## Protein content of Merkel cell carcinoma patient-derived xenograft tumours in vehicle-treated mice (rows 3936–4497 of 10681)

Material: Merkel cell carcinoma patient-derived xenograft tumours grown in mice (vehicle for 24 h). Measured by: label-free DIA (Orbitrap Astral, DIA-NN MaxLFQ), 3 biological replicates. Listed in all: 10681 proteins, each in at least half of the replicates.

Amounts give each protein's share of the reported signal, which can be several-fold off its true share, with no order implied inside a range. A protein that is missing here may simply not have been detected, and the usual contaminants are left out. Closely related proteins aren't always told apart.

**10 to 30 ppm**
* AAK1, AP2-associated protein kinase 1
* AAR2, Protein AAR2 homolog
* AATF, Protein AATF
* ABHD16A, Phosphatidylserine lipase ABHD16A
* ABL1, Tyrosine-protein kinase ABL1
* ABRAXAS2, BRISC complex subunit Abraxas 2
* ABT1, Activator of basal transcription 1
* ACAP2, Arf-GAP with coiled-coil, ANK repeat and PH domain-containing protein 2
* ACE, Angiotensin-converting enzyme
* ACOX1, Peroxisomal acyl-coenzyme A oxidase 1
* ACSL4, Long-chain-fatty-acid--CoA ligase 4
* ACTR6, Actin-related protein 6
* ADAMTS16, A disintegrin and metalloproteinase with thrombospondin motifs 16
* ADD2, Beta-adducin
* ADISSP, Adipose-secreted signaling protein
* AGA, N(4)-(beta-N-acetylglucosaminyl)-L-asparaginase
* AGAP1, Arf-GAP with GTPase, ANK repeat and PH domain-containing protein 1
* AGO1, Protein argonaute-1
* AGPAT5, 1-acyl-sn-glycerol-3-phosphate acyltransferase epsilon
* AIF1, Allograft inflammatory factor 1
* AKT2, RAC-beta serine/threonine-protein kinase
* ALG10B, Dol-P-Glc:Glc(2)Man(9)GlcNAc(2)-PP-Dol alpha-1,2-glucosyltransferase
* ALG8, Dolichyl pyrophosphate Glc1Man9GlcNAc2 alpha-1,3-glucosyltransferase
* ANAPC7, Anaphase-promoting complex subunit 7
* ANK1, Ankyrin-1
* ANO10, Anoctamin-10
* ANPEP, Aminopeptidase N
* AOX1, Aldehyde oxidase
* APOOL, MICOS complex subunit MIC27
* APTX, Aprataxin
* ARMC10, Armadillo repeat-containing protein 10
* ARMCX3, Armadillo repeat-containing X-linked protein 3
* ARRB2, Beta-arrestin-2
* ASL, Argininosuccinate lyase
* ATL2, Atlastin-2
* ATP2B1, Plasma membrane calcium-transporting ATPase 1
* ATP2B3, Plasma membrane calcium-transporting ATPase 3
* ATP6V1G1, V-type proton ATPase subunit G 1
* ATPAF2, ATP synthase mitochondrial F1 complex assembly factor 2
* ATXN2, Ataxin-2
* ATXN3, Ataxin-3
* AUH, Methylglutaconyl-CoA hydratase, mitochondrial
* B4GALT1, Beta-1,4-galactosyltransferase 1
* BACC1, BPTF-associated chromatin complex component 1
* BAG2, BAG family molecular chaperone regulator 2
* BCL11A, BCL11 transcription factor A
* BIN1, Myc box-dependent-interacting protein 1
* BIRC6, Dual E2 ubiquitin-conjugating enzyme/E3 ubiquitin-protein ligase BIRC6
* BNIP3L, BCL2/adenovirus E1B 19 kDa protein-interacting protein 3-like
* BRAT1, Integrator complex assembly factor BRAT1
* BRCC3, Lys-63-specific deubiquitinase BRCC36
* BRF1, Transcription factor IIIB 90 kDa subunit
* BRMS1L, Breast cancer metastasis-suppressor 1-like protein
* BTAF1, TATA-binding protein-associated factor 172
* BUD13, BUD13 homolog
* C15orf61, Uncharacterized protein C15orf61
* C19orf47, Uncharacterized protein C19orf47
* C1QA, Complement C1q subcomponent subunit A
* C1QL1, C1q-related factor
* C1QTNF3, Complement C1q tumor necrosis factor-related protein 3
* C8orf33, UPF0488 protein C8orf33
* CACFD1, Calcium channel flower homolog
* CAMLG, Guided entry of tail-anchored proteins factor CAMLG
* CARMIL1, F-actin-uncapping protein LRRC16A
* CAST, Calpastatin
* CBFA2T3, Protein CBFA2T3
* CBX8, Chromobox protein homolog 8
* CCDC6, Coiled-coil domain-containing protein 6
* CCDC86, Coiled-coil domain-containing protein 86
* CCDC93, Coiled-coil domain-containing protein 93
* CCNC, Cyclin-C
* CCZ1B/CCZ1, Vacuolar fusion protein CCZ1 homolog B
* CD34, Hematopoietic progenitor cell antigen CD34
* CDC6, Cell division control protein 6 homolog
* CDCP1, CUB domain-containing protein 1
* CDH13, Cadherin-13
* CDIP1, Cell death-inducing p53-target protein 1
* CDK7, Cyclin-dependent kinase 7
* CDKN1B, Cyclin-dependent kinase inhibitor 1B
* CEBPZOS, Protein CEBPZOS
* CELF2, CUGBP Elav-like family member 2
* CEP97, Centrosomal protein of 97 kDa
* CHAC2, Glutathione-specific gamma-glutamylcyclotransferase 2
* CHD1, Chromodomain-helicase-DNA-binding protein 1
* CHD1L, Chromodomain-helicase-DNA-binding protein 1-like
* CHEK1, Serine/threonine-protein kinase Chk1
* CHEK2, Serine/threonine-protein kinase Chk2
* CHKA, Choline kinase alpha
* CHP1, Calcineurin B homologous protein 1
* CHPF2, Chondroitin sulfate glucuronyltransferase
* CIAO2A, Cytosolic iron-sulfur assembly component 2A
* CIC, Protein capicua homolog
* CISD3, CDGSH iron-sulfur domain-containing protein 3, mitochondrial
* CKAP2, Cytoskeleton-associated protein 2
* CLASRP, CLK4-associating serine/arginine rich protein
* CLCN7, H(+)/Cl(-) exchange transporter 7
* CLSTN1, Calsyntenin-1
* COL6A2, Collagen alpha-2(VI) chain
* COMMD8, COMM domain-containing protein 8
* COQ3, Ubiquinone biosynthesis O-methyltransferase, mitochondrial
* COX11, Cytochrome c oxidase assembly protein COX11, mitochondrial
* CP, Ceruloplasmin
* CSDC2, Cold shock domain-containing protein C2
* CSNK1D, Casein kinase I isoform delta
* CTHRC1, Collagen triple helix repeat-containing protein 1
* CTPS2, CTP synthase 2
* CTU1, Cytoplasmic tRNA 2-thiolation protein 1
* CYP51A1, Lanosterol 14-alpha demethylase
* DCAF11, DDB1- and CUL4-associated factor 11
* DCAF8, DDB1- and CUL4-associated factor 8
* DCP1A, mRNA-decapping enzyme 1A
* DCTN5, Dynactin subunit 5
* DDAH2, Putative hydrolase DDAH2
* DDX20, Probable ATP-dependent RNA helicase DDX20
* DDX49, Probable ATP-dependent RNA helicase DDX49
* DDX56, Probable ATP-dependent RNA helicase DDX56
* DEGS1, Sphingolipid delta(4)-desaturase DES1
* DHPS, Deoxyhypusine synthase
* DHRS13, Dehydrogenase/reductase SDR family member 13
* DHRS7, Dehydrogenase/reductase SDR family member 7
* DHX57, Putative ATP-dependent RNA helicase DHX57
* DIP2B, Disco-interacting protein 2 homolog B
* DIS3L2, DIS3-like exonuclease 2
* DMXL1, DmX-like protein 1
* DMXL2, DmX-like protein 2
* DNAH9, Dynein axonemal heavy chain 9
* DNAJC10, DnaJ homolog subfamily C member 10
* DNAJC13, DnaJ homolog subfamily C member 13
* DNTTIP1, Deoxynucleotidyltransferase terminal-interacting protein 1
* DOCK10, Dedicator of cytokinesis protein 10
* DPAGT1, UDP-N-acetylglucosamine--dolichyl-phosphate N-acetylglucosaminephosphotransferase
* DUOX2, Dual oxidase 2
* DUS1L, tRNA-dihydrouridine(16/17) synthase [NAD(P)(+)]-like
* DUSP12, Dual specificity protein phosphatase 12
* DUSP22, Dual specificity protein phosphatase 22
* DVL2, Segment polarity protein dishevelled homolog DVL-2
* DYRK1A, Dual specificity tyrosine-phosphorylation-regulated kinase 1A
* DYSF, Dysferlin
* EGFR, Epidermal growth factor receptor
* EIF4E2, Eukaryotic translation initiation factor 4E type 2
* EIF4ENIF1, Eukaryotic translation initiation factor 4E transporter
* EML3, Echinoderm microtubule-associated protein-like 3
* ENGASE, Cytosolic endo-beta-N-acetylglucosaminidase
* ENOSF1, Mitochondrial enolase superfamily member 1
* EPN1, Epsin-1
* EPPK1, Epiplakin
* EPS15, Epidermal growth factor receptor substrate 15
* ERC1, ELKS/Rab6-interacting/CAST family member 1
* ERCC1, DNA excision repair protein ERCC-1
* ERF, ETS domain-containing transcription factor ERF
* ERICH3, Glutamate-rich protein 3
* ESF1, ESF1 homolog
* F2, Prothrombin
* FADS1, Acyl-CoA (8-3)-desaturase
* FAM120B, Constitutive coactivator of peroxisome proliferator-activated receptor gamma
* FAM241A, Uncharacterized protein FAM241A
* FDFT1, Squalene synthase
* FDX1, Adrenodoxin, mitochondrial
* FHL3, Four and a half LIM domains protein 3
* FIBP, Acidic fibroblast growth factor intracellular-binding protein
* FKBP15, FK506-binding protein 15
* FLII, Protein flightless-1 homolog
* FLOT1, Flotillin-1
* FMOD, Fibromodulin
* FOXJ2, Forkhead box protein J2
* FRYL, Protein furry homolog-like
* FSTL1, Follistatin-related protein 1
* GABPA, GA-binding protein alpha chain
* GADD45GIP1, Large ribosomal subunit protein mL64
* GALNT1, Polypeptide N-acetylgalactosaminyltransferase 1
* GATAD1, GATA zinc finger domain-containing protein 1
* GDE1, Glycerophosphodiester phosphodiesterase 1
* GEMIN2, Gem-associated protein 2
* GEMIN4, Gem-associated protein 4
* GGA2, ADP-ribosylation factor-binding protein GGA2
* GINS2, DNA replication complex GINS protein PSF2
* GIT2, ARF GTPase-activating protein GIT2
* GLB1L2, Beta-galactosidase-1-like protein 2
* GM2A, Ganglioside GM2 activator
* GMEB1, Glucocorticoid modulatory element-binding protein 1
* GNAQ, Guanine nucleotide-binding protein G(q) subunit alpha
* GNB4, Guanine nucleotide-binding protein subunit beta-4
* GNL2, Nucleolar GTP-binding protein 2
* GOLM2, Protein GOLM2
* GPATCH11, G patch domain-containing protein 11
* GRN, Progranulin
* GSPT2, Eukaryotic peptide chain release factor GTP-binding subunit ERF3B
* GSTA4, Glutathione S-transferase A4
* GSTA5, Glutathione S-transferase A5
* GTF2E2, Transcription initiation factor IIE subunit beta
* GXYLT1, Glucoside xylosyltransferase 1
* H6PD, GDH/6PGL endoplasmic bifunctional protein
* HACE1, E3 ubiquitin-protein ligase HACE1
* HAUS4, HAUS augmin-like complex subunit 4
* HAX1, HCLS1-associated protein X-1
* HDDC3, Guanosine-3',5'-bis(diphosphate) 3'-pyrophosphohydrolase MESH1
* HEXIM2, Protein HEXIM2
* HMG20B, SWI/SNF-related matrix-associated actin-dependent regulator of chromatin subfamily E member 1-related
* HOOK1, Protein Hook homolog 1
* HSD17B13, 17-beta-hydroxysteroid dehydrogenase 13
* HSPA12A, Heat shock 70 kDa protein 12A
* HTRA2, Serine protease HTRA2, mitochondrial
* IBTK, Inhibitor of Bruton tyrosine kinase
* IFT122, Intraflagellar transport protein 122 homolog
* IFT27, Intraflagellar transport protein 27 homolog
* IGF2BP3, Insulin-like growth factor 2 mRNA-binding protein 3
* IGSF8, Immunoglobulin superfamily member 8
* IMP3, U3 small nucleolar ribonucleoprotein protein IMP3
* ING3, Inhibitor of growth protein 3
* ING4, Inhibitor of growth protein 4
* INPP1, Inositol polyphosphate 1-phosphatase
* INTS4, Integrator complex subunit 4
* IP6K1, Inositol hexakisphosphate kinase 1
* ISG20L2, Interferon-stimulated 20 kDa exonuclease-like 2
* ITCH, E3 ubiquitin-protein ligase Itchy homolog
* ITFG2, KICSTOR complex protein ITFG2
* ITIH3, Inter-alpha-trypsin inhibitor heavy chain H3
* ITPR3, Inositol 1,4,5-trisphosphate-gated calcium channel ITPR3
* JMJD6, Bifunctional arginine demethylase and lysyl-hydroxylase JMJD6
* KAT14, Cysteine-rich protein 2-binding protein
* KCNAB2, Voltage-gated potassium channel subunit beta-2
* KCTD5, BTB/POZ domain-containing protein KCTD5
* KDM3A, Lysine-specific demethylase 3A
* KDM5A, Lysine-specific demethylase 5A
* KEAP1, Kelch-like ECH-associated protein 1
* KHDC4, KH homology domain-containing protein 4
* KIF13B, Kinesin-like protein KIF13B
* KIF20A, Kinesin-like protein KIF20A
* KIF23, Kinesin-like protein KIF23
* KIF3A, Kinesin-like protein KIF3A
* KMT5C, Histone-lysine N-methyltransferase KMT5C
* LACTB2, Endoribonuclease LACTB2
* LARP4B, La-related protein 4B
* LLGL2, LLGL scribble cell polarity complex component 2
* LPL, Lipoprotein lipase
* LRRFIP2, Leucine-rich repeat flightless-interacting protein 2
* LSM14B, Protein LSM14 homolog B
* LYRM4, LYR motif-containing protein 4
* LYSMD1, LysM and putative peptidoglycan-binding domain-containing protein 1
* LZTFL1, Leucine zipper transcription factor-like protein 1
* MACO1, Macoilin
* MAD1L1, Mitotic spindle assembly checkpoint protein MAD1
* MAF1, Repressor of RNA polymerase III transcription MAF1 homolog
* MAGED2, Melanoma-associated antigen D2
* MAIP1, m-AAA protease-interacting protein 1, mitochondrial
* MAK16, Protein MAK16 homolog
* MAN2B1, Lysosomal alpha-mannosidase
* MAP1A, Microtubule-associated protein 1A
* MAP3K20, Mitogen-activated protein kinase kinase kinase 20
* MAP7, Ensconsin
* MAPK8, Mitogen-activated protein kinase 8
* MAPKAPK2, MAP kinase-activated protein kinase 2
* MAPRE3, Microtubule-associated protein RP/EB family member 3
* MARCKSL1, MARCKS-related protein
* MARK3, MAP/microtubule affinity-regulating kinase 3
* MBD1, Methyl-CpG-binding domain protein 1
* MDP1, Magnesium-dependent phosphatase 1
* MED17, Mediator of RNA polymerase II transcription subunit 17
* MED18, Mediator of RNA polymerase II transcription subunit 18
* MED27, Mediator of RNA polymerase II transcription subunit 27
* MED30, Mediator of RNA polymerase II transcription subunit 30
* MED6, Mediator of RNA polymerase II transcription subunit 6
* MED7, Mediator of RNA polymerase II transcription subunit 7
* MEMO1, Protein MEMO1
* METTL17, Ribosome assembly protein METTL17, mitochondrial
* METTL26, Methyltransferase-like 26
* MFN2, Mitofusin-2
* MFSD3, Major facilitator superfamily domain-containing protein 3
* MIEN1, Migration and invasion enhancer 1
* MIER1, Mesoderm induction early response protein 1
* MINDY3, Ubiquitin carboxyl-terminal hydrolase MINDY-3
* MMTAG2, Multiple myeloma tumor-associated protein 2
* MOB3A, MOB kinase activator 3A
* MORC2, ATPase MORC2
* MPRIP, Myosin phosphatase Rho-interacting protein
* MRFAP1, MORF4 family-associated protein 1
* MROH1, Maestro heat-like repeat-containing protein family member 1
* MRPL32, Large ribosomal subunit protein bL32m
* MRPL35, Large ribosomal subunit protein bL35m
* MRPL51, Large ribosomal subunit protein mL51
* MRPS21, Small ribosomal subunit protein bS21m
* MT-ND1, NADH-ubiquinone oxidoreductase chain 1
* MT-ND5, NADH-ubiquinone oxidoreductase chain 5
* MTA3, Metastasis-associated protein MTA3
* MTIF2, Translation initiation factor IF-2, mitochondrial
* MTMR9, Myotubularin-related protein 9
* MTNAP1, Mitochondrial nucleoid-associated protein 1
* MYO18A, Unconventional myosin-XVIIIa
* MYO1E, Unconventional myosin-Ie
* MYO5A, Unconventional myosin-Va
* MYO5C, Unconventional myosin-Vc
* MYOF, Myoferlin
* MYT1, Myelin transcription factor 1
* N4BP2, NEDD4-binding protein 2
* NABP2, SOSS complex subunit B1
* NAT14, Probable N-acetyltransferase 14
* NAV2, Neuron navigator 2
* NBAS, NBAS subunit of NRZ tethering complex
* NDC1, Nucleoporin NDC1
* NDRG4, Protein NDRG4
* NF1, Neurofibromin
* NFATC2IP, NFATC2-interacting protein
* NHEJ1, Non-homologous end-joining factor 1
* NKAPD1, Uncharacterized protein NKAPD1
* NKIRAS2, NF-kappa-B inhibitor-interacting Ras-like protein 2
* NMD3, 60S ribosomal export protein NMD3
* NMRAL1, NmrA-like family domain-containing protein 1
* NOB1, RNA-binding protein NOB1
* NOP9, Nucleolar protein 9
* NPM3, Nucleoplasmin-3
* NSA2, Ribosome biogenesis protein NSA2 homolog
* NSL1, Kinetochore-associated protein NSL1 homolog
* NSMCE2, E3 SUMO-protein ligase NSE2
* NT5C, 5'(3')-deoxyribonucleotidase, cytosolic type
* NT5C3A, Cytosolic 5'-nucleotidase 3A
* NUBP2, Cytosolic Fe-S cluster assembly factor NUBP2
* NUDT3, Diphosphoinositol polyphosphate phosphohydrolase 1
* NUMBL, Numb-like protein
* OGFOD3, 2-oxoglutarate and iron-dependent oxygenase domain-containing protein 3
* OGFR, Opioid growth factor receptor
* OPHN1, Oligophrenin-1
* ORC5, Origin recognition complex subunit 5
* OSBPL10, Oxysterol-binding protein-related protein 10
* OSBPL1A, Oxysterol-binding protein-related protein 1
* OSBPL9, Oxysterol-binding protein-related protein 9
* OTULINL, Inactive ubiquitin thioesterase OTULINL
* PAAF1, Proteasomal ATPase-associated factor 1
* PACS1, Phosphofurin acidic cluster sorting protein 1
* PACS2, Phosphofurin acidic cluster sorting protein 2
* PAIP2, Polyadenylate-binding protein-interacting protein 2
* PARVA, Alpha-parvin
* PAX5, Paired box protein Pax-5
* PAXIP1, PAX-interacting protein 1
* PCF11, Pre-mRNA cleavage complex 2 protein Pcf11
* PCOLCE, Procollagen C-endopeptidase enhancer 1
* PCSK1, Neuroendocrine convertase 1
* PDF, Peptide deformylase, mitochondrial
* PDK3, [Pyruvate dehydrogenase (acetyl-transferring)] kinase isozyme 3, mitochondrial
* PDP1, [Pyruvate dehydrogenase [acetyl-transferring]]-phosphatase 1, mitochondrial
* PDZD11, PDZ domain-containing protein 11
* PEG3, Paternally-expressed gene 3 protein
* PGAM2, Phosphoglycerate mutase 2
* PHF10, PHD finger protein 10
* PHLDB1, Pleckstrin homology-like domain family B member 1
* PIH1D1, PIH1 domain-containing protein 1
* PLK1, Serine/threonine-protein kinase PLK1
* PLOD2, Procollagen-lysine,2-oxoglutarate 5-dioxygenase 2
* POLK, DNA polymerase kappa
* POLR1D, Protein POLR1D, isoform 2
* POLR2J, DNA-directed RNA polymerase II subunit RPB11-a
* POLR3B, DNA-directed RNA polymerase III subunit RPC2
* POLR3C, DNA-directed RNA polymerase III subunit RPC3
* PPP4R1, Serine/threonine-protein phosphatase 4 regulatory subunit 1
* PPP4R3B, Serine/threonine-protein phosphatase 4 regulatory subunit 3B
* PRC1, Protein regulator of cytokinesis 1
* PRDM2, PR domain zinc finger protein 2
* PRIM2, DNA primase large subunit
* PRKCD, Protein kinase C delta type
* PRMT7, Protein arginine N-methyltransferase 7
* PRPSAP1, Phosphoribosyl pyrophosphate synthase-associated protein 1
* PRRC2B, Protein PRRC2B
* PSEN1, Presenilin-1
* PSME3IP1, PSME3-interacting protein
* PSME4, Proteasome activator complex subunit 4
* PSMG4, Proteasome assembly chaperone 4
* PTDSS1, Phosphatidylserine synthase 1
* PTER, N-acetyltaurine hydrolase
* PTGR2, Prostaglandin reductase 2
* PTP4A1, Protein tyrosine phosphatase type IVA 1
* PUS10, tRNA pseudouridine synthase Pus10
* QKI, KH domain-containing RNA-binding protein QKI
* QPCTL, Glutaminyl-peptide cyclotransferase-like protein
* RAB11FIP5, Rab11 family-interacting protein 5
* RAB23, Ras-related protein Rab-23
* RAB39A, Ras-related protein Rab-39A
* RAB3GAP2, Rab3 GTPase-activating protein non-catalytic subunit
* RAB5B, Ras-related protein Rab-5B
* RABEP1, Rab GTPase-binding effector protein 1
* RABGEF1, Rab5 GDP/GTP exchange factor
* RABGGTB, Geranylgeranyl transferase type-2 subunit beta
* RADX, RPA-related protein RADX
* RAI1, Retinoic acid-induced protein 1
* RANBP9, Ran-binding protein 9
* RAVER2, Ribonucleoprotein PTB-binding 2
* RBBP6, E3 ubiquitin-protein ligase RBBP6
* RBCK1, RanBP-type and C3HC4-type zinc finger-containing protein 1
* RBM15B, Putative RNA-binding protein 15B
* RBM7, RNA-binding protein 7
* RBMX2, RNA-binding motif protein, X-linked 2
* RCC1L, RCC1-like G exchanging factor-like protein
* REL, Proto-oncogene c-Rel
* REPS1, RalBP1-associated Eps domain-containing protein 1
* RFX1, MHC class II regulatory factor RFX1
* RIDA, 2-iminobutanoate/2-iminopropanoate deaminase
* RIMOC1, RAB7A-interacting MON1-CCZ1 complex subunit 1
* RIMS2, Regulating synaptic membrane exocytosis protein 2
* RNASET2, Ribonuclease T2
* RNF126, E3 ubiquitin-protein ligase RNF126
* RNF7, RING-box protein 2
* RNGTT, mRNA-capping enzyme
* ROCK2, Rho-associated protein kinase 2
* RP2, Protein XRP2
* RPH3A, Rabphilin-3A
* RPP21, Ribonuclease P protein subunit p21
* RPP25, Ribonuclease P protein subunit p25
* RPS6KA4, Ribosomal protein S6 kinase alpha-4
* RRAGA, Ras-related GTP-binding protein A
* RRAS2, Ras-related protein R-Ras2
* RRP15, RRP15-like protein
* RRP7A, Ribosomal RNA-processing protein 7 homolog A
* RSAD1, Radical S-adenosyl methionine domain-containing protein 1, mitochondrial
* RTN2, Reticulon-2
* SASS6, Spindle assembly abnormal protein 6 homolog
* SBF1, Myotubularin-related protein 5
* SCFD2, Sec1 family domain-containing protein 2
* SCLY, Selenocysteine lyase
* SDCBP, Syntenin-1
* SDE2, Splicing regulator SDE2
* SDHD, Succinate dehydrogenase [ubiquinone] cytochrome b small subunit, mitochondrial
* SDR39U1, Epimerase family protein SDR39U1
* SELENOT, Thioredoxin reductase-like selenoprotein T
* SEMA4C, Semaphorin-4C
* SEPSECS, O-phosphoseryl-tRNA(Sec) selenium transferase
* SERF2, Small EDRK-rich factor 2
* SERPINB5, Serpin B5
* SERPINF1, Pigment epithelium-derived factor
* SETD1B, Histone-lysine N-methyltransferase SETD1B
* SETD2, Histone-lysine N-methyltransferase SETD2
* SETDB1, Histone-lysine N-methyltransferase SETDB1
* SEZ6L, Seizure 6-like protein
* SFT2D3, Vesicle transport protein SFT2C
* SGF29, SAGA-associated factor 29
* SH3BP1, SH3 domain-binding protein 1
* SH3BP5L, SH3 domain-binding protein 5-like
* SH3GLB1, Endophilin-B1
* SLC16A3, Monocarboxylate transporter 4
* SLC27A2, Long-chain fatty acid transport protein 2
* SLC27A3, Long-chain fatty acid transport protein 3
* SLC27A4, Long-chain fatty acid transport protein 4
* SLC30A7, Zinc transporter 7
* SLC35A1, CMP-sialic acid transporter
* SLC37A4, Glucose-6-phosphate exchanger SLC37A4
* SLC66A2, Solute carrier family 66 member 2
* SMC6, Structural maintenance of chromosomes protein 6
* SMG1, Serine/threonine-protein kinase SMG1
* SMIM8, Small integral membrane protein 8
* SNAP29, Synaptosomal-associated protein 29
* SNCB, Beta-synuclein
* SNTG1, Gamma-1-syntrophin
* SORT1, Sortilin
* SOX1, Transcription factor SOX-1
* SP6, Transcription factor Sp6
* SPATA2L, Spermatogenesis-associated protein 2-like protein
* SPG21, Maspardin
* SPG7, Mitochondrial inner membrane m-AAA protease component paraplegin
* SPHK2, Sphingosine kinase 2
* SPOUT1, 28S rRNA (uridine-N(3))-methyltransferase
* SS18, Protein SSXT
* STAG1, Cohesin subunit SA-1
* STAM2, Signal transducing adapter molecule 2
* STRIP1, Striatin-interacting protein 1
* STXBP3, Syntaxin-binding protein 3
* STXBP5L, Syntaxin-binding protein 5-like
* SUCO, SUN domain-containing ossification factor
* SUDS3, Sin3 histone deacetylase corepressor complex component SDS3
* SURF6, Surfeit locus protein 6
* TACO1, Translational activator of cytochrome c oxidase 1
* TADA2B, Transcriptional adapter 2-beta
* TAF9, Transcription initiation factor TFIID subunit 9
* TAMM41, Phosphatidate cytidylyltransferase, mitochondrial
* TANC1, Protein TANC1
* TATDN3, Deoxyribonuclease TATDN3
* TBC1D10A, TBC1 domain family member 10A
* TBC1D10B, TBC1 domain family member 10B
* TBC1D23, TBC1 domain family member 23
* TBRG4, FAST kinase domain-containing protein 4
* TCF12, Transcription factor 12
* TDG, G/T mismatch-specific thymine DNA glycosylase
* TENM4, Teneurin-4
* TGFBR1, TGF-beta receptor type-1
* THG1L, Probable tRNA(His) guanylyltransferase
* THUMPD3, tRNA (guanine(6)-N(2))-methyltransferase THUMP3
* TIMM10B, Mitochondrial import inner membrane translocase subunit Tim10 B
* TIMM23, Mitochondrial import inner membrane translocase subunit Tim23
* TJP2, Tight junction protein 2
* TK1, Thymidine kinase, cytosolic
* TMED8, Protein TMED8
* TMEM108, Transmembrane protein 108
* TMEM11, Transmembrane protein 11, mitochondrial
* TMEM165, Putative divalent cation/proton antiporter TMEM165
* TMEM214, Transmembrane protein 214
* TMEM263, Transmembrane protein 263
* TMEM30B, Cell cycle control protein 50B
* TMEM87A, Transmembrane protein 87A
* TOMM40L, Mitochondrial import receptor subunit TOM40B
* TOR4A, Torsin-4A
* TPD52L1, Tumor protein D53
* TRAM1, Translocating chain-associated membrane protein 1
* TRAPPC2L, Trafficking protein particle complex subunit 2-like protein
* TRAPPC4, Trafficking protein particle complex subunit 4
* TSEN15, tRNA-splicing endonuclease subunit Sen15
* TSEN2, tRNA-splicing endonuclease subunit Sen2
* TSEN54, tRNA-splicing endonuclease subunit Sen54
* TTC13, Tetratricopeptide repeat protein 13
* TTC14, Tetratricopeptide repeat protein 14
* TTI1, TELO2-interacting protein 1 homolog
* TTI2, TELO2-interacting protein 2
* TTYH3, Protein tweety homolog 3
* TUBGCP3, Gamma-tubulin complex component 3
* TUT4, Terminal uridylyltransferase 4
* UACA, Uveal autoantigen with coiled-coil domains and ankyrin repeats
* UBE2R2, Ubiquitin-conjugating enzyme E2 R2
* UBL7, Ubiquitin-like protein 7
* UBXN4, UBX domain-containing protein 4
* URB2, Unhealthy ribosome biogenesis protein 2 homolog
* USF1, Upstream stimulatory factor 1
* USP19, Ubiquitin carboxyl-terminal hydrolase 19
* USP24, Ubiquitin carboxyl-terminal hydrolase 24
* USP34, Ubiquitin carboxyl-terminal hydrolase 34
* USP4, Ubiquitin carboxyl-terminal hydrolase 4
* UTP14A, U3 small nucleolar RNA-associated protein 14 homolog A
* VCAN, Versican core protein
* VGLL4, Transcription cofactor vestigial-like protein 4
* VIPAS39, Spermatogenesis-defective protein 39 homolog
* VPS16, Vacuolar protein sorting-associated protein 16 homolog
* VPS33B, Vacuolar protein sorting-associated protein 33B
* VPS50, Syndetin
* VPS52, Vacuolar protein sorting-associated protein 52 homolog
* VWA8, von Willebrand factor A domain-containing protein 8
* VWDE, von Willebrand factor D and EGF domain-containing protein
* WARS2, Tryptophan--tRNA ligase, mitochondrial
* WASF1, Actin-binding protein WASF1
* WDR11, WD repeat-containing protein 11
* WDR13, WD repeat-containing protein 13
* WDR6, tRNA (34-2'-O)-methyltransferase regulator WDR6
* WDR7, WD repeat-containing protein 7
* WLS, Protein wntless homolog
* WWOX, WW domain-containing oxidoreductase
* XIRP1, Xin actin-binding repeat-containing protein 1
* XRCC4, DNA repair protein XRCC4
* YIPF2, Protein YIPF2
* ZBTB8OS, Protein archease
* ZCCHC8, Zinc finger CCHC domain-containing protein 8
* ZCRB1, Zinc finger CCHC-type and RNA-binding motif-containing protein 1
* ZDHHC13, Palmitoyltransferase ZDHHC13
* ZKSCAN1, Zinc finger protein with KRAB and SCAN domains 1
* ZNF106, Zinc finger protein 106
* ZNF124, Zinc finger protein 124
* ZNF143, Zinc finger protein 143
* ZNF148, Zinc finger protein 148
* ZNF184, Zinc finger protein 184
* ZNF268, Zinc finger protein 268
* ZNF292, Zinc finger protein 292
* ZNF318, Zinc finger protein 318
* ZNF462, Zinc finger protein 462
* ZNF513, Zinc finger protein 513
* ZNF532, Zinc finger protein 532
* ZNF561, Zinc finger protein 561
* ZNF652, Zinc finger protein 652
* ZNF664, Zinc finger protein 664
* ZNF691, Zinc finger protein 691
* ZW10, Centromere/kinetochore protein zw10 homolog